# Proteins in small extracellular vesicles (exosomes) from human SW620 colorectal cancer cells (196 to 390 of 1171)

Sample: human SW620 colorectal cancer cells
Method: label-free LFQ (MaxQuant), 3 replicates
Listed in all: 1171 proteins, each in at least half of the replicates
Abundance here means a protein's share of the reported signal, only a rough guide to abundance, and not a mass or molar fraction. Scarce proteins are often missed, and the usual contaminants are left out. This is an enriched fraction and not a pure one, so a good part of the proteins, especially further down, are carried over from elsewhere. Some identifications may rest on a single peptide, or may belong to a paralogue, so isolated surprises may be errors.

196. ADGRE5, Adhesion G protein-coupled receptor E5  0.063%
197. SFN, 14-3-3 protein sigma  0.062%
198. SEPTIN9, Septin-9  0.062%
199. PPA1, Inorganic pyrophosphatase  0.061%
200. MYL12A, Myosin regulatory light chain 12A (Myosin regulatory light chain MRCL3, isoform CRA_b)  0.061%
201. SOD1, Superoxide dismutase [Cu-Zn]  0.06%
202. H2AC20, Histone H2A type 2-C  0.06%
203. PTK7, Inactive tyrosine-protein kinase 7  0.059%
204. CSE1L, Exportin-2  0.057%
205. SLC7A5, Large neutral amino acids transporter small subunit 1  0.057%
206. UBE2V1, Ubiquitin-conjugating enzyme E2 variant 1  0.057%
207. JUP, Junction plakoglobin  0.056%
208. MYOF, Myoferlin  0.056%
209. NQO1, NAD(P)H dehydrogenase [quinone] 1  0.056%
210. VAT1, Synaptic vesicle membrane protein VAT-1 homolog  0.054%
211. DBN1, Drebrin  0.054%
212. FOCAD, Focadhesin  0.054%
213. PRDX5, Peroxiredoxin-5, mitochondrial  0.054%
214. VASP, Vasodilator-stimulated phosphoprotein  0.053%
215. BAIAP2L1, BAR/IMD domain-containing adapter protein 2-like 1  0.053%
216. PACSIN2, Protein kinase C and casein kinase substrate in neurons protein 2  0.053%
217. MARCKS, Myristoylated alanine-rich C-kinase substrate  0.053%
218. DPYSL2, Dihydropyrimidinase-related protein 2  0.053%
219. LLGL2, Lethal(2) giant larvae protein homolog 2  0.052%
220. PPFIBP1, Liprin-beta-1  0.052%
221. ITGAV, Integrin alpha-V  0.051%
222. CNN2, Calponin  0.051%
223. CCT2, T-complex protein 1 subunit beta  0.051%
224. TWF2, Twinfilin-2  0.051%
225. TNS3, Tensin-3  0.05%
226. PGD, 6-phosphogluconate dehydrogenase, decarboxylating  0.049%
227. YWHAH, 14-3-3 protein eta  0.048%
228. CYRIB, CYFIP-related Rac1 interactor B  0.048%
229. STXBP3, Syntaxin-binding protein 3  0.047%
230. SEPTIN7, Septin-7  0.047%
231. S100A6, Protein S100 (S100 calcium-binding protein)  0.046%
232. LMO7, LIM domain only protein 7  0.046%
233. DLG3, Discs, large homolog 3 (Neuroendocrine-dlg, Drosophila), isoform CRA_b (Disks large homolog 3)  0.046%
234. MET, Hepatocyte growth factor receptor  0.046%
235. LSR, Lipolysis-stimulated lipoprotein receptor  0.046%
236. CCT3, T-complex protein 1 subunit gamma  0.046%
237. NDRG1, Protein NDRG1  0.046%
238. TWF1, Twinfilin-1  0.045%
239. IST1, IST1 homolog  0.044%
240. CASK, Peripheral plasma membrane protein CASK  0.044%
241. LIN7C, Protein lin-7 homolog C  0.044%
242. PYGL, Glycogen phosphorylase, liver form  0.044%
243. ADAM10, Disintegrin and metalloproteinase domain-containing protein 10  0.044%
244. AFDN, Afadin  0.044%
245. FABP5, Fatty acid-binding protein 5  0.043%
246. ITGA5, Integrin alpha-5  0.043%
247. HSPB1, Heat shock protein beta-1  0.042%
248. GRB2, Growth factor receptor-bound protein 2  0.042%
249. ANXA11, Annexin A11  0.042%
250. EPHB2, Ephrin type-B receptor 2  0.042%
251. MYO6, Unconventional myosin-VI  0.042%
252. H2BC12L, Histone H2B type F-S  0.042%
253. WASF2, Actin-binding protein WASF2  0.042%
254. SLC2A3, Solute carrier family 2, facilitated glucose transporter member 3  0.041%
255. SNAP23, Synaptosomal-associated protein 23  0.041%
256. FYN, Tyrosine-protein kinase Fyn  0.041%
257. CAND1, Cullin-associated NEDD8-dissociated protein 1  0.041%
258. RP2, Protein XRP2  0.041%
259. MISP, Mitotic interactor and substrate of PLK1  0.04%
260. MDH1, Malate dehydrogenase, cytoplasmic  0.039%
261. CCT4, T-complex protein 1 subunit delta  0.039%
262. MTHFD1, C-1-tetrahydrofolate synthase, cytoplasmic  0.038%
263. OLA1, Obg-like ATPase 1  0.038%
264. EEF1G, Elongation factor 1-gamma  0.038%
265. SLC16A1, Monocarboxylate transporter 1  0.038%
266. PPP2R1A, Serine/threonine-protein phosphatase 2A 65 kDa regulatory subunit A alpha isoform  0.038%
267. RHOG, Rho-related GTP-binding protein RhoG  0.038%
268. CCT5, T-complex protein 1 subunit epsilon  0.037%
269. CD151, CD151 antigen  0.037%
270. ATIC, Bifunctional purine biosynthesis protein ATIC  0.037%
271. ALDOC, Fructose-bisphosphate aldolase C  0.037%
272. PLEC, Plectin  0.036%
273. VCP, Transitional endoplasmic reticulum ATPase  0.036%
274. FMNL2, Formin-like protein 2  0.036%
275. KRT19, Keratin, type I cytoskeletal 19  0.036%
276. PDCD6, Programmed cell death protein 6  0.036%
277. CDK1, Cyclin-dependent kinase 1  0.036%
278. EPB41L1, Band 4.1-like protein 1  0.036%
279. PTPRF, Receptor-type tyrosine-protein phosphatase F  0.036%
280. TCP1, T-complex protein 1 subunit alpha  0.036%
281. ARPC1A, Actin-related protein 2/3 complex subunit 1A  0.035%
282. CCT8, T-complex protein 1 subunit theta  0.035%
283. GNAQ, Guanine nucleotide-binding protein G(q) subunit alpha  0.035%
284. YES1, Tyrosine-protein kinase (EC 2.7.10.2)  0.035%
285. CD59, CD59 glycoprotein  0.035%
286. AHCYL1, S-adenosylhomocysteine hydrolase-like protein 1  0.035%
287. CCT6A, T-complex protein 1 subunit zeta  0.035%
288. FLOT1, Flotillin-1  0.034%
289. ITGB5, Integrin beta-5  0.034%
290. S100A11, Protein S100-A11  0.034%
291. EPB41, Protein 4.1  0.034%
292. FARP1, FERM, RhoGEF and pleckstrin domain-containing protein 1  0.033%
293. EFHD2, EF-hand domain-containing protein D2  0.033%
294. CCT7, T-complex protein 1 subunit eta  0.033%
295. CTNNA2, Catenin alpha-2  0.032%
296. SLC12A2, Solute carrier family 12 member 2  0.032%
297. RAP2C, Ras-related protein Rap-2c  0.031%
298. NHERF2, Na(+)/H(+) exchange regulatory cofactor NHE-RF2  0.031%
299. PNP, Purine nucleoside phosphorylase  0.031%
300. RIPOR1, Rho family-interacting cell polarization regulator 1  0.031%
301. CSRP1, Cysteine and glycine-rich protein 1  0.031%
302. ATP1B1, Sodium/potassium-transporting ATPase subunit beta-1  0.03%
303. SARG, Specifically androgen-regulated gene protein  0.03%
304. PSAT1, Phosphoserine aminotransferase  0.03%
305. UBE2N, Ubiquitin-conjugating enzyme E2 N  0.03%
306. CNN3, Calponin-3  0.029%
307. PLXND1, Plexin-D1  0.029%
308. PTPRA, Receptor-type tyrosine-protein phosphatase alpha  0.029%
309. KPNB1, Importin subunit beta-1  0.029%
310. PTGFRN, Prostaglandin F2 receptor negative regulator  0.029%
311. GSTO1, Glutathione S-transferase omega-1  0.029%
312. ACLY, ATP-citrate synthase  0.029%
313. MME, Neprilysin  0.029%
314. TARS1, Threonine--tRNA ligase 1, cytoplasmic  0.028%
315. CAD, CAD protein  0.028%
316. S100A13, Protein S100-A13  0.028%
317. TSG101, Tumor susceptibility gene 101 protein  0.028%
318. PTPRJ, Receptor-type tyrosine-protein phosphatase eta  0.028%
319. IPO5, Importin-5  0.028%
320. AKR1A1, Aldo-keto reductase family 1 member A1  0.028%
321. CLDN1, Claudin-1  0.027%
322. STIP1, Stress-induced-phosphoprotein 1  0.027%
323. POTEE, POTE ankyrin domain family member E  0.027%
324. GARS1, Glycine--tRNA ligase  0.027%
325. PCMT1, Protein-L-isoaspartate O-methyltransferase (EC 2.1.1.77)  0.027%
326. F11R, Junctional adhesion molecule A  0.027%
327. ANO6, Anoctamin-6  0.026%
328. RACK1, Small ribosomal subunit protein RACK1  0.026%
329. GPC4, Glypican-4  0.026%
330. IDH1, Isocitrate dehydrogenase [NADP] cytoplasmic  0.026%
331. RHOB, Rho-related GTP-binding protein RhoB  0.026%
332. AP2B1, AP-2 complex subunit beta  0.026%
333. ILK, Scaffold protein ILK  0.025%
334. TPT1, Translationally-controlled tumor protein  0.025%
335. PKP2, Plakophilin-2  0.025%
336. NPEPPS, Aminopeptidase (EC 3.4.11.-)  0.025%
337. GNG12, Guanine nucleotide-binding protein G(I)/G(S)/G(O) subunit gamma-12  0.025%
338. L1CAM, Neural cell adhesion molecule L1  0.025%
339. CMIP, C-Maf-inducing protein  0.025%
340. TNKS1BP1, 182 kDa tankyrase-1-binding protein  0.025%
341. RAB35, Ras-related protein Rab-35  0.025%
342. GIPC1, PDZ domain-containing protein GIPC1  0.025%
343. RAB22A, Ras-related protein Rab-22A  0.025%
344. PITPNB, Phosphatidylinositol transfer protein beta isoform  0.025%
345. PROM1, Prominin-1  0.024%
346. FKBP4, Peptidyl-prolyl cis-trans isomerase FKBP4  0.024%
347. APRT, Adenine phosphoribosyltransferase  0.024%
348. MYO1E, Unconventional myosin-Ie  0.024%
349. EPS8L3, Epidermal growth factor receptor kinase substrate 8-like protein 3  0.024%
350. PYGB, Glycogen phosphorylase, brain form  0.024%
351. HSPA4, Heat shock 70 kDa protein 4  0.024%
352. PFKP, ATP-dependent 6-phosphofructokinase, platelet type  0.024%
353. YKT6, Synaptobrevin homolog YKT6  0.023%
354. NRAS, GTPase NRas  0.023%
355. PHYHIPL, Phytanoyl-CoA hydroxylase-interacting protein-like  0.023%
356. NUTF2, Nuclear transport factor 2  0.023%
357. GSN, Gelsolin  0.023%
358. ST13, Hsc70-interacting protein  0.023%
359. SLC44A1, Choline transporter-like protein 1  0.023%
360. LAMTOR3, Ragulator complex protein LAMTOR3  0.023%
361. RSU1, Ras suppressor protein 1  0.023%
362. SLC12A7, Solute carrier family 12 member 7  0.023%
363. RPS3, Small ribosomal subunit protein uS3  0.023%
364. ITGA7, Integrin alpha-7  0.023%
365. HSP90AB2P, Putative heat shock protein HSP 90-beta 2  0.023%
366. VPS35, Vacuolar protein sorting-associated protein 35  0.023%
367. TXNIP, Thioredoxin-interacting protein  0.022%
368. ERBIN, Erbin  0.022%
369. SBF1, Myotubularin-related protein 5  0.022%
370. JAK1, Tyrosine-protein kinase JAK1  0.022%
371. STK26, Serine/threonine-protein kinase 26 (cDNA FLJ90669 fis, clone PLACE1005519, moderately similar to Homo sapiens STE20-like kinase 3 (mst-3) mRNA)  0.022%
372. ZC3HAV1, Zinc finger CCCH-type antiviral protein 1  0.022%
373. DOCK7, Dedicator of cytokinesis protein 7  0.022%
374. GMDS, GDP-mannose 4,6 dehydratase  0.022%
375. TJP1, Tight junction protein ZO-1  0.022%
376. CD276, CD276 antigen  0.022%
377. ZDHHC5, Palmitoyltransferase ZDHHC5  0.022%
378. ARRDC1, Arrestin domain-containing protein 1  0.022%
379. TKT, Transketolase  0.022%
380. TXNDC17, Thioredoxin domain-containing protein 17  0.021%
381. CD63, CD63 antigen  0.021%
382. MARK2, Non-specific serine/threonine protein kinase (EC 2.7.11.1)  0.021%
383. IPO7, Importin-7  0.021%
384. NAP1L1, Nucleosome assembly protein 1-like 1  0.021%
385. ARHGAP18, Rho GTPase-activating protein 18  0.021%
386. MDH2, Malate dehydrogenase, mitochondrial  0.021%
387. CAPNS1, Calpain small subunit 1  0.021%
388. S100A16, Protein S100-A16  0.021%
389. GART, Trifunctional purine biosynthetic protein adenosine-3  0.021%
390. FKBP1A, Peptidyl-prolyl cis-trans isomerase FKBP1A  0.021%